== Pseudomonas putida PP_2310 (Methyl-accepting chemotaxis transducer) ==

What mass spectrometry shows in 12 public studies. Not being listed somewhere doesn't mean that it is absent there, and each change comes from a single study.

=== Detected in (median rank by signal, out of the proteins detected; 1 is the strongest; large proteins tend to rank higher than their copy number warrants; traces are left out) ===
- cultured cells: rank 690 of 2000 (12 studies, middle half 510 to 1100)

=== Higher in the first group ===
- 50 uM PQQ vs DMSO, start-phase culture [Pseudomonas putida KT2440 cells]: 1.5x (n=4)

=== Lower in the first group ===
- fleQ deletion vs parent strain [engineered Pseudomonas putida KT2440 strain 2162 cells]: 5.6x (n=4)
- p-coumarate added to D-alanine and L-malate vs D-alanine and L-malate alone [engineered Pseudomonas putida KT2440 strain grown in M9 minimal medium]: 2.2x (n=3)
- isoprenol vs no isoprenol [Pseudomonas putida KT2440 strain HGL0496 cultured in M9 glucose medium]: 2.6x (n=3)
- isoprenol vs no isoprenol [Pseudomonas putida KT2440 strain HGL0500 cultured in M9 glucose medium]: 2.7x (n=3)
- isoprenol vs no isoprenol [Pseudomonas putida KT2440 strain HGL0638 cultured in M9 glucose medium]: 5.1x (n=3)
- isoprenol vs no isoprenol [Pseudomonas putida KT2440 strain HGL0640 cultured in M9 glucose medium]: 2.2x (n=3)